== BT_3950 (Phosphoglucomutase/phosphomannomutase), Bacteroides thetaiotaomicron ==

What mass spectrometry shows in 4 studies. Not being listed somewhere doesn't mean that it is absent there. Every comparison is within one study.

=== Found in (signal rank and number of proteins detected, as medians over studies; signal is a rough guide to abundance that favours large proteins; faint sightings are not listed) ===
- cultured cells (Bacteroides thetaiotaomicron with Agathobacter rectalis)	#210 of 2000 (1 study)
- cultured cells	#230 of 1900 (4 studies, 220 to 360)

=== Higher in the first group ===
- BT1221 (G6PDH) deletion vs wild type — whole cells of Bacteroides thetaiotaomicron VPI-5482 — 1.5x (n=6)

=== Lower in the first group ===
- egg-white protein vs glucose as sole carbon source — Bacteroides thetaiotaomicron VPI-5482 cultures in minimal medium — 1.5x (n=3)